Proteins co-purifying with GFP-tagged Hap2 from fission yeast, compared with untagged cells

Hap2 is a small alpha-helical protein in fission yeast that associates with the Ino80 chromatin remodelling complex and helps turn over histone H3 at centromeres, which allows CENP-A to be deposited there. Hap2 was tagged with GFP at its own gene locus, and anti-GFP pull-downs from these cells were compared with pull-downs from untagged cells.

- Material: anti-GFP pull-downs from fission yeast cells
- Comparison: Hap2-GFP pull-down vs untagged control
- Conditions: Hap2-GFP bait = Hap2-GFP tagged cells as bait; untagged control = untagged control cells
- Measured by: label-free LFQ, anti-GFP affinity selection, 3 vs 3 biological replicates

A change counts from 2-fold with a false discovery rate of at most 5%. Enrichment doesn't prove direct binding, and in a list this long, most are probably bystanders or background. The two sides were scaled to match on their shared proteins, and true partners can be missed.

Of 594 proteins tested, 184 were enriched.

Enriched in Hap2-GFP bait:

| Symbol | Protein name | Factor | Consistent replicates |
| --- | --- | --- | --- |
| arp5 | Actin-like protein arp5 | 50000-fold | 3/3 |
| ino80 | Chromatin-remodeling ATPase INO80 | 41000-fold | 3/3 |
| alp5 | Actin-related protein 4 | 18000-fold | 3/3 |
| ies4 | INO80 complex subunit 4 | 16000-fold | 3/3 |
| mug183 | Meiotically up-regulated gene 183 protein | 8300-fold | 3/3 |
| tfg3 | Transcription initiation factor TFIID subunit 14 | 4300-fold | 3/3 |
| ies6 | Chromatin-remodeling complex subunit ies6 | 410-fold | 3/3 |
| rvb1 | RuvB-like helicase 1 | 390-fold | 3/3 |
| rvb2 | RuvB-like helicase 2 | 360-fold | 3/3 |
| hip3 | Histone transcription regulator 3 homolog | 200-fold | 3/3 |
| hta1/hta2 | Histone H2A-alpha | 150-fold | 3/3 |
| rpb1 | DNA-directed RNA polymerase II subunit rpb1 | 120-fold | 3/3 |
| hhf1 | Histone H4 | 110-fold | 3/3 |
| htb1 | Histone H2B-alpha | 98-fold | 3/3 |
| spt6 | Transcription elongation factor spt6 | 53-fold | 3/3 |
| rpb2 | DNA-directed RNA polymerase II subunit RPB2 | 47-fold | 3/3 |
| top2 | DNA topoisomerase 2 | 46-fold | 3/3 |
| seh1 | Nucleoporin seh1 | 40-fold | 3/3 |
| fkbp39 | FK506-binding protein 39 kDa | 30-fold | 3/3 |
| nat10 | RNA cytidine acetyltransferase | 24-fold | 3/3 |
| sap1 | Switch-activating protein 1 | 20-fold | 3/3 |
| gcn1 | eIF-2-alpha kinase activator gcn1 | 19-fold | 3/3 |
| spp42 | Pre-mRNA-splicing factor spp42 | 18-fold | 3/3 |
| SPAC8F11.04 | Putative ribosome biogenesis protein C8F11.04 | 18-fold | 3/3 |
| spt16 | FACT complex subunit spt16 | 17-fold | 3/3 |
| nog1 | Probable nucleolar GTP-binding protein 1 | 17-fold | 3/3 |
| pob3 | FACT complex subunit pob3 | 11-fold | 3/3 |
| SPBPJ4664.04 | Putative coatomer subunit alpha | 9.1-fold | 3/3 |
| spt5 | Transcription elongation factor spt5 | 8.3-fold | 3/3 |
| nmd3 | 60S ribosomal export protein nmd3 | 7.3-fold | 3/3 |
| elf1 | mRNA export factor elf1 | 7.3-fold | 3/3 |
| rpl1901 | Large ribosomal subunit protein eL19A | 7-fold | 3/3 |
| bgs4 | 1,3-beta-glucan synthase component bgs4 | 6.9-fold | 3/3 |
| cwf10 | Pre-mRNA-splicing factor cwf10 | 6.8-fold | 3/3 |
| tif6 | Eukaryotic translation initiation factor 6 | 6.6-fold | 3/3 |
| brx1 | Ribosome biogenesis protein brx1 | 6.5-fold | 3/3 |
| rpp103 | Large ribosomal subunit protein P1C | 6.5-fold | 3/3 |
| SPAC27F1.06c | Probable peptidyl-prolyl cis-trans isomerase C27F1.06c | 6.2-fold | 3/3 |
| rrp5 | rRNA biogenesis protein rrp5 | 6-fold | 3/3 |
| ppp1 | Pescadillo homolog | 6-fold | 3/3 |
| rpb5 | DNA-directed RNA polymerases I, II, and III subunit RPABC1 | 5.9-fold | 3/3 |
| hrp3 | Chromodomain helicase hrp3 | 5.8-fold | 3/3 |
| has1 | ATP-dependent RNA helicase has1 | 5.6-fold | 3/3 |
| sec21 | Probable coatomer subunit gamma | 5.6-fold | 3/3 |
| rpl15 | Large ribosomal subunit protein eL15A | 5.2-fold | 3/3 |
| top1 | DNA topoisomerase 1 | 5.2-fold | 3/3 |
| rpl2402/rpl2401 | Large ribosomal subunit protein eL24B | 4.9-fold | 3/3 |
| ssr1 | SWI/SNF and RSC complexes subunit ssr1 | 4.8-fold | 3/3 |
| mrt4 | Ribosome assembly factor mrt4 | 4.8-fold | 3/3 |
| SPAC27E2.03c | Obg-like ATPase 1 | 4.7-fold | 3/3 |
| act1 | Actin | 4.5-fold | 3/3 |
| sec26 | Coatomer subunit beta | 4.3-fold | 3/3 |
| rpp201 | Large ribosomal subunit protein P2A | 4.1-fold | 3/3 |
| SPBC28F2.11 | HMG box-containing protein C28F2.11 | 4.1-fold | 3/3 |
| pfk1 | ATP-dependent 6-phosphofructokinase | 3.9-fold | 3/3 |
| rps1202 | Small ribosomal subunit protein eS12B | 3.8-fold | 3/3 |
| ckb1 | Casein kinase II subunit beta | 3.8-fold | 3/3 |
| rpl3703/rpl3702 | Large ribosomal subunit protein eL37A | 3.8-fold | 3/3 |
| pcs60 | Oxalate--CoA ligase | 3.7-fold | 3/3 |
| rpl3001 | Large ribosomal subunit protein eL30A | 3.6-fold | 3/3 |
| rpl302 | Large ribosomal subunit protein uL3B | 3.6-fold | 3/3 |
| rpb8 | DNA-directed RNA polymerases I, II, and III subunit RPABC3 | 3.5-fold | 3/3 |
| nop2 | 25S rRNA (cytosine-C(5))-methyltransferase nop2 | 3.4-fold | 3/3 |
| rpl1002 | Large ribosomal subunit protein uL16B | 3.2-fold | 3/3 |
| rpl803 |  | 3.1-fold | 3/3 |
| ada1 | AMP deaminase | 3-fold | 3/3 |
| rpl701 | Large ribosomal subunit protein uL30C | 3-fold | 3/3 |
| SPCC550.15c | Cytoplasmic 60S subunit biogenesis factor SPCC550.15c | 2.9-fold | 3/3 |
| rpl1802 | Large ribosomal subunit protein eL18B | 2.9-fold | 3/3 |
| rpl101 | Large ribosomal subunit protein uL1B | 2.9-fold | 3/3 |
| rpa2 | Probable DNA-directed RNA polymerase I subunit RPA2 | 2.9-fold | 3/3 |
| SPBC16H5.08c | Uncharacterized ABC transporter ATP-binding protein C16H5.08c | 2.8-fold | 3/3 |
| rps1201 | Small ribosomal subunit protein eS12A | 2.8-fold | 3/3 |
| rpl401 | Large ribosomal subunit protein uL4B | 2.8-fold | 3/3 |
| SPBC29A3.09c | Uncharacterized ABC transporter ATP-binding protein C29A3.09c | 2.7-fold | 3/3 |
| grn1 | GTPase grn1 | 2.7-fold | 3/3 |
| bip1 | Endoplasmic reticulum chaperone BiP | 2.7-fold | 3/3 |
| rpl1601/rpl1602 | Large ribosomal subunit protein uL13B | 2.6-fold | 3/3 |
| rpp0 | Large ribosomal subunit protein uL10 | 2.6-fold | 3/3 |
| cka1 | Casein kinase II subunit alpha | 2.6-fold | 3/3 |
| rpl8 | Large ribosomal subunit protein eL8 | 2.5-fold | 3/3 |
| rpl2001 | 60S ribosomal protein L20 | 2.5-fold | 3/3 |
| vgl1 | Vigilin 1 | 2.5-fold | 3/3 |
| rpl4301 | Large ribosomal subunit protein eL43A | 2.4-fold | 3/3 |
| rps601 | Small ribosomal subunit protein eS6A | 2.4-fold | 3/3 |
| rpp203 | Large ribosomal subunit protein P2C | 2.4-fold | 3/3 |
| cct3 | T-complex protein 1 subunit gamma | 2.4-fold | 3/3 |
| oga1 | Ribosome-associated protein oga1 | 2.4-fold | 3/3 |
| rpl502/rpl501 | Large ribosomal subunit protein uL18B | 2.4-fold | 3/3 |
| rpl44 | Large ribosomal subunit protein eL28 | 2.4-fold | 3/3 |
| rpl3002 | Large ribosomal subunit protein eL30B | 2.3-fold | 3/3 |
| SPAC926.08c | Ribosome production factor 2 homolog | 2.3-fold | 3/3 |
| sce3 | Probable RNA-binding protein sce3 | 2.3-fold | 3/3 |
| rpl4302 | Large ribosomal subunit protein eL43B | 2.2-fold | 3/3 |
| cct4 | T-complex protein 1 subunit delta | 2.2-fold | 3/3 |
| rpl1702 | Large ribosomal subunit protein uL22B | 2.1-fold | 3/3 |
| mlo3 | mRNA export protein mlo3 | 2.1-fold | 3/3 |
| bfr2 | Protein bfr2 | 2.1-fold | 3/3 |
| rpl14 | Large ribosomal subunit protein eL14 | 2.1-fold | 3/3 |
| SPBC2G5.05 | Probable transketolase | 2.1-fold | 3/3 |
| rpl3802 | Large ribosomal subunit protein eL38B | 2-fold | 3/3 |
| rps802 | Small ribosomal subunit protein eS8B | 2-fold | 3/3 |
| hem1 | 5-aminolevulinate synthase, mitochondrial | 2-fold | 3/3 |
| tef3 | Elongation factor 3 | 2-fold | 3/3 |
| dea2 | Adenine deaminase | 2-fold | 3/3 |
| cbf5 | H/ACA ribonucleoprotein complex subunit cbf5 | 2-fold | 3/3 |

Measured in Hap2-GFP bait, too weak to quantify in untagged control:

| Gene | Name | Replicates detected |
| --- | --- | --- |
| SPAC664.02c | Probable actin-related protein 8 | 3/3 |
| SPAC10F6.08c | HMG box-containing protein C10F6.08c | 3/3 |
| iec5 | INO80 complex subunit 5 | 3/3 |
| ies2 | INO80 complex subunit 2 | 3/3 |
| SPCC16C4.20c | Uncharacterized protein C16C4.20c | 3/3 |
| hip1 | Protein hir1 | 3/3 |
| nto1 | Mst2 complex subunit nto1 | 3/3 |
| mst2 | Histone acetyltransferase mst2 | 3/3 |
| slm9 | Histone transcription regulator slm9 | 3/3 |
| imp1 | Importin subunit alpha-2 | 3/3 |
| vps10 | Vacuolar protein sorting/targeting protein 10 | 3/3 |
| hpc2 | Histone promoter control protein 2 | 3/3 |
| pdp3 | PWWP domain-containing protein 3 | 3/3 |
| kap95 | Importin subunit beta-1 | 3/3 |
| taf73 | Transcription initiation factor TFIID subunit taf73 | 3/3 |
| ptf1 | Pdp3-interacting factor 1 | 3/3 |
| eaf6 | Chromatin modification-related protein eaf6 | 3/3 |
| ptf2 | Pdp3-interacting factor 2 | 3/3 |
| rpp101/rpp102 | Large ribosomal subunit protein P1A | 3/3 |
| rpl1701 | Large ribosomal subunit protein uL22A | 3/3 |
| nsa1 | Ribosome biogenesis protein nsa1 | 3/3 |
| rlp7 | Large ribosomal subunit protein uL30A | 3/3 |
| hse1 | Class E vacuolar protein-sorting machinery protein hse1 | 3/3 |
| rpb7 | DNA-directed RNA polymerase II subunit rpb7 | 3/3 |
| nsa2 | Ribosome biogenesis protein nsa2 | 3/3 |
| mot1 | TATA-binding protein-associated factor mot1 | 3/3 |
| rpc2 | DNA-directed RNA polymerase III subunit RPC2 | 3/3 |
| stt4 | Phosphatidylinositol 4-kinase stt4 | 3/3 |
| SPAC13F5.05 | Thioredoxin domain-containing protein C13F5.05, mitochondrial | 3/3 |
| ccr1 | NADPH--cytochrome P450 reductase | 3/3 |
| SPAC4F8.04 | Brix domain-containing protein C4F8.04 | 3/3 |
| pim1 | Protein pim1 | 3/3 |
| SPAC1527.03 | Uncharacterized HTH La-type RNA-binding protein C1527.03 | 3/3 |
| met14 | Adenylyl-sulfate kinase | 3/3 |
| SPAC9.07c | Uncharacterized GTP-binding protein C9.07c | 3/3 |
| spt4 | Transcription elongation factor spt4 | 3/3 |
| SPCC548.05c | Uncharacterized RING finger protein C548.05c | 3/3 |
| ssr3 | SWI/SNF and RSC complexes subunit ssr3 | 3/3 |
| rpc1 | DNA-directed RNA polymerase III subunit rpc1 | 3/3 |
| spb1 | AdoMet-dependent rRNA methyltransferase spb1 | 3/3 |
| tra1 | SAGA complex/NuA4 acetyltransferase complex subunit Tra1 | 3/3 |
| rsc58 | Chromatin structure-remodeling complex subunit rsc58 | 3/3 |
| rpl102 | Large ribosomal subunit protein uL1A | 3/3 |
| nop12 | Nucleolar protein 12 | 3/3 |
| sfh1 | Chromatin structure-remodeling complex subunit sfh1 | 3/3 |
| utp13 | Probable U3 small nucleolar RNA-associated protein 13 | 3/3 |
| cwf4 | Pre-mRNA-splicing factor cwf4 | 3/3 |
| arp42 | SWI/SNF and RSC complexes subunit arp42 | 3/3 |
| rsc9 | Chromatin structure-remodeling complex subunit rsc9 | 3/3 |
| shm2 | Serine hydroxymethyltransferase, mitochondrial | 3/3 |
| mdn1 | Midasin | 3/3 |
| bms1 | Ribosome biogenesis protein bms1 | 3/3 |
| tif51a | Eukaryotic translation initiation factor 5A-1 | 3/3 |
| utp22 | U3 small nucleolar RNA-associated protein 22 | 3/3 |
| rix1 | Pre-rRNA-processing protein rix1 | 3/3 |
| mss116 | ATP-dependent RNA helicase mss116, mitochondrial | 3/3 |
| rpp202 | Large ribosomal subunit protein P2B | 3/3 |
| rcl1 | rRNA processing protein rcl1 | 3/3 |
| dbp10 | ATP-dependent RNA helicase dbp10 | 3/3 |
| mak16 | Protein mak16 | 3/3 |
| ssr4 | SWI/SNF and RSC complexes subunit ssr4 | 3/3 |
| SPBC4F6.14 | Uncharacterized RNA-binding protein C4F6.14 | 3/3 |
| SPCC965.10 | Uncharacterized transcriptional regulatory protein C965.10 | 3/3 |
| spp27 | Upstream activation factor subunit spp27 | 3/3 |
| SPAC17H9.13c | Probable glutamate 5-kinase | 3/3 |
| lsg1 | Large subunit GTPase 1 | 3/3 |
| SPBC9B6.07 | Ribosomal RNA-processing protein 1 homolog | 3/3 |
| rpb9 | DNA-directed RNA polymerase II subunit RPB9 | 3/3 |
| gar1 | H/ACA ribonucleoprotein complex subunit gar1 | 3/3 |
| mmi1 | RNA binding exosome specificity factor Mmi1 | 3/3 |
| ade9 | C-1-tetrahydrofolate synthase, mitochondrial | 3/3 |
| cwf3 | Pre-mRNA-splicing factor cwf3 | 3/3 |
| rpb6 | DNA-directed RNA polymerases I, II, and III subunit RPABC2 | 3/3 |
| rsc1 | Chromatin structure-remodeling complex subunit rsc1 | 3/3 |
| alp13 | Chromatin modification-related protein eaf3 | 3/3 |
| nhp2 | H/ACA ribonucleoprotein complex subunit nhp2 | 3/3 |
| sec28 | Probable coatomer subunit epsilon | 3/3 |
| sts5 | Protein sts5 | 3/3 |

Core Ino80 complex subunits lead the list, including Arp5, Ino80, Arp4 (Alp5), Ies4, Ies6 and the RuvB-like helicases Rvb1 and Rvb2, with Arp8, Ies2 and Iec5 detected only with the bait. Hap2 itself is detected only in the tagged samples. Histones H2A, H2B and H4 and several HIRA histone chaperone components (Hip1, Slm9, Hip3, Hpc2) are also enriched, while the modest rise of ribosomal and coatomer proteins is typical pull-down background.